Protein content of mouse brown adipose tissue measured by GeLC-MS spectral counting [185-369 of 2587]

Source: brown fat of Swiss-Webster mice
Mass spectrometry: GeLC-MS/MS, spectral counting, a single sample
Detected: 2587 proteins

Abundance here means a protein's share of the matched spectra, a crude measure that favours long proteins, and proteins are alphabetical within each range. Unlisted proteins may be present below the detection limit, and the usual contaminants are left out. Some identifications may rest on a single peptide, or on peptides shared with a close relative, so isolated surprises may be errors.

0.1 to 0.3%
Acta1 Actin, alpha skeletal muscle
Idh1 Isocitrate dehydrogenase [NADP] cytoplasmic

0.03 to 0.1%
2410015M20Rik Protein QIL1
Aacs Acetoacetyl-CoA synthetase
Acad9 Complex I assembly factor ACAD9, mitochondrial
Acot13 Acyl-coenzyme A thioesterase 13
Acsf2 Medium-chain acyl-CoA ligase ACSF2, mitochondrial
Acsl5 Long-chain-fatty-acid--CoA ligase 5
Afg3l2 Mitochondrial inner membrane m-AAA protease component AFG3L2
Agpat3 1-acyl-sn-glycerol-3-phosphate acyltransferase gamma
Ahcyl1 S-adenosylhomocysteine hydrolase-like protein 1
Ak2 Adenylate kinase 2, mitochondrial
Ak3 GTP:AMP phosphotransferase AK3, mitochondrial
Akap12 A-kinase anchor protein 12
Aldh1l1 Cytosolic 10-formyltetrahydrofolate dehydrogenase
Aldh2 Aldehyde dehydrogenase, mitochondrial
Aldh4a1 Delta-1-pyrroline-5-carboxylate dehydrogenase, mitochondrial
Anxa2 Annexin A2
Anxa5 Annexin A5
Ap2b1 AP-2 complex subunit beta
Apool MICOS complex subunit Mic27
Atad3a ATPase family AAA domain-containing protein 3A
Atp1a1 Sodium/potassium-transporting ATPase subunit alpha-1
Atp2a3 Sarcoplasmic/endoplasmic reticulum calcium ATPase 3
Atp5h ATP synthase subunit d, mitochondrial
Bckdha 2-oxoisovalerate dehydrogenase subunit alpha, mitochondrial
Bckdhb 2-oxoisovalerate dehydrogenase subunit beta, mitochondrial
Birc6 Dual E2 ubiquitin-conjugating enzyme/E3 ubiquitin-protein ligase BIRC6
Blvrb Flavin reductase (NADPH)
C230096C10Rik Uncharacterized protein KIAA0090
Cabc1 Chaperone activity of bc1 complex-like, mitochondrial
Calr Calreticulin
Cand1 Cullin-associated NEDD8-dissociated protein 1
Canx Calnexin
Cat Catalase
Cav1 Caveolin-1
Cct8 T-complex protein 1 subunit theta
Cd36 Platelet glycoprotein 4
Cfh Complement factor H
Ckb Creatine kinase B-type
Clybl Citramalyl-CoA lyase, mitochondrial
Col14a1 Collagen alpha-1(XIV) chain
Copb1 Coatomer subunit beta
Copb2 Coatomer subunit beta'
Coq9 Ubiquinone biosynthesis protein COQ9, mitochondrial
COX1 Cytochrome c oxidase subunit 1
Cox4i1 Cytochrome c oxidase subunit 4 isoform 1, mitochondrial
Cox6c Cytochrome c oxidase subunit 6C
Ctsd Cathepsin D
Dbt Lipoamide acyltransferase component of branched-chain alpha-keto acid dehydrogenase complex, mitochondrial
Dctn1 Dynactin subunit 1
Ddb1 DNA damage-binding protein 1
Ddhd2 Triacylglycerol hydrolase DDHD2
Dnm1l Dynamin-1-like protein
Dnm2 Dynamin-2
Dysf Dysferlin
Ech1 Delta(3,5)-Delta(2,4)-dienoyl-CoA isomerase, mitochondrial
Ehhadh Peroxisomal bifunctional enzyme
Eif3b Eukaryotic translation initiation factor 3 subunit B
Eif4g1 Eukaryotic translation initiation factor 4 gamma 1
Eno2 Gamma-enolase
Fabp3 Fatty acid-binding protein, heart
Fam62a Extended synaptotagmin-1
Fermt2 Fermitin family homolog 2
Fgb Fibrinogen beta chain
Fgg Fibrinogen gamma chain
Fhl1 Four and a half LIM domains protein 1
Flnc Filamin-C
G6pdx Glucose-6-phosphate 1-dehydrogenase X
Gbe1 1,4-alpha-glucan-branching enzyme
Gcn1l1 GCN1 general control of amino-acid synthesis 1-like 1
Gdi2 Rab GDP dissociation inhibitor beta
Glul Glutamine synthetase
Gnb2l1 Guanine nucleotide-binding protein subunit beta-2-like 1
Golgb1 golgi autoantigen, golgin subfamily b, macrogolgin 1
Gpsn2 Synaptic glycoprotein SC2
Gsn Gelsolin
Gys1 Glycogen [starch] synthase, muscle
Hdlbp Vigilin
Hibadh 3-hydroxyisobutyrate dehydrogenase, mitochondrial
Hibch 3-hydroxyisobutyryl-CoA hydrolase, mitochondrial
Hk1 Hexokinase-1
Hnrnpk Heterogeneous nuclear ribonucleoprotein K
Hsd17b10 3-hydroxyacyl-CoA dehydrogenase type-2
Htt Huntingtin
Hyou1 Hypoxia up-regulated protein 1
Iars Isoleucyl-tRNA synthetase, cytoplasmic
Ide Insulin-degrading enzyme
Igf2r Cation-independent mannose-6-phosphate receptor
IPI00761611 Ring finger protein 213
Itga1 Integrin alpha-1
Kpnb1 Importin subunit beta-1
Lama2 Laminin subunit alpha-2
Lama4 Laminin subunit alpha-4
Lamb1-1 laminin B1 subunit 1
Lap3 Cytosol aminopeptidase
Lars Leucyl-tRNA synthetase, cytoplasmic
Letmd1 LETM1 domain-containing protein 1
LOC100043998 similar to nuclear pore complex-associated intranuclear coiled-coil protein TPR
Lpin1 Phosphatidate phosphatase LPIN1
Lrp1 Prolow-density lipoprotein receptor-related protein 1
Mdh1 Malate dehydrogenase, cytoplasmic
Me1 NADP-dependent malic enzyme
Mecr Enoyl-[acyl-carrier-protein] reductase, mitochondrial
Mgll Monoglyceride lipase
Msn Moesin
Mtap4 Microtubule-associated protein 4
Mthfd1 C-1-tetrahydrofolate synthase, cytoplasmic
Mut Methylmalonyl-CoA mutase, mitochondrial
Mybpc1 myosin binding protein C, slow type
Myo1c Unconventional myosin-Ic
Naca Nascent polypeptide-associated complex subunit alpha, muscle-specific form
Ncl Nucleolin
ND1 NADH-ubiquinone oxidoreductase chain 1
ND4 NADH-ubiquinone oxidoreductase chain 4
ND5 NADH dehydrogenase subunit 5
Ndufa11 NADH dehydrogenase [ubiquinone] 1 alpha subcomplex subunit 11
Ndufa12 NADH dehydrogenase [ubiquinone] 1 alpha subcomplex subunit 12
Ndufa9 NADH dehydrogenase [ubiquinone] 1 alpha subcomplex subunit 9, mitochondrial
Ndufb7 NADH dehydrogenase [ubiquinone] 1 beta subcomplex subunit 7
Ndufs3 NADH dehydrogenase [ubiquinone] iron-sulfur protein 3, mitochondrial
Ndufv2 NADH dehydrogenase [ubiquinone] flavoprotein 2, mitochondrial
Ndufv3 NADH dehydrogenase [ubiquinone] flavoprotein 3, mitochondrial
Nedd4 E3 ubiquitin-protein ligase NEDD4
Nid1 Nidogen-1
Nme2 Nucleoside diphosphate kinase B
Npepps Puromycin-sensitive aminopeptidase
Nrp1 Neuropilin-1
Oxct1 Succinyl-CoA:3-ketoacid coenzyme A transferase 1, mitochondrial
P4hb Protein disulfide-isomerase
Pdcd6ip Programmed cell death 6-interacting protein
Pdia3 Protein disulfide-isomerase A3
Pfkp ATP-dependent 6-phosphofructokinase, platelet type
Pgam1 Phosphoglycerate mutase 1
Pgam2 Phosphoglycerate mutase 2
Pgd 6-phosphogluconate dehydrogenase, decarboxylating
Pgm1 Phosphoglucomutase-1
Phb Prohibitin
Phb2 Prohibitin-2
Plg Plasminogen
Ppa1 Inorganic pyrophosphatase
Prdx1 Peroxiredoxin-1
Prdx2 Peroxiredoxin-2
Prdx3 Thioredoxin-dependent peroxide reductase, mitochondrial
Prkar2b cAMP-dependent protein kinase type II-beta regulatory subunit
Psmd1 26S proteasome non-ATPase regulatory subunit 1
Psmd2 26S proteasome non-ATPase regulatory subunit 2
Ptrf Polymerase I and transcript release factor
Pygb Glycogen phosphorylase, brain form
Rpl3 Large ribosomal subunit protein uL3
Rpn2 Dolichyl-diphosphooligosaccharide--protein glycosyltransferase subunit 2
Rrbp1 Ribosome-binding protein 1
Samm50 Sorting and assembly machinery component 50 homolog
Sdhb Succinate dehydrogenase [ubiquinone] iron-sulfur subunit, mitochondrial
Sdhc Succinate dehydrogenase cytochrome b560 subunit, mitochondrial
Sdpr Serum deprivation-response protein
Sec31a Protein transport protein Sec31A
Slc16a1 Monocarboxylate transporter 1
Slc25a3 Solute carrier family 25 member 3
Slc25a42 Mitochondrial coenzyme A transporter SLC25A42
Slc4a1 Band 3 anion transport protein
Snd1 Staphylococcal nuclease domain-containing protein 1
Sod2 Superoxide dismutase [Mn], mitochondrial
Srl Sarcalumenin
Stip1 Stress-induced-phosphoprotein 1
Suclg2 Succinate--CoA ligase [GDP-forming] subunit beta, mitochondrial
Syne2 Nesprin-2
Taldo1 Transaldolase
Thrsp Thyroid hormone-inducible hepatic protein
Tomm70a Putative uncharacterized protein
Tpp2 Tripeptidyl-peptidase 2
Try4 Trypsin-4
Ttr Transthyretin
Tubb4 Tubulin beta-4 chain
Ugcgl1 UDP-glucose:glycoprotein glucosyltransferase 1
Ugp2 UTP--glucose-1-phosphate uridylyltransferase
Usp5 Ubiquitin carboxyl-terminal hydrolase 5
Vars Valyl-tRNA synthetase
Vdac1 Non-selective voltage-gated ion channel VDAC1
Vdac2 Non-selective voltage-gated ion channel VDAC2
Vps35 Vacuolar protein sorting-associated protein 35
Wdr1 WD repeat-containing protein 1
Xdh Xanthine dehydrogenase/oxidase
Ywhae 14-3-3 protein epsilon
Ywhaz 14-3-3 protein zeta/delta